**ITGA8, Integrin alpha-8, Gallus gallus**

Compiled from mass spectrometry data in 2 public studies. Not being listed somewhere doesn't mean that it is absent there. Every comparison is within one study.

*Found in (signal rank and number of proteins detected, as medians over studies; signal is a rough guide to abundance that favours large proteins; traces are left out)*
* chondrogenic micromass culture [no. 3300 of 5900 (1 study)]

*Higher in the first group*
* chondrogenic micromass cultures from chicken embryonic limb bud chondroprogenitor cells; day 6 vs day 1 of chondrogenic culture: 1.5× (n=3)

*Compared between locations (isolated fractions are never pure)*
* Gallus gallus embryo cells; migrasomes (collagen) vs cell body: 4.5× higher (n=3)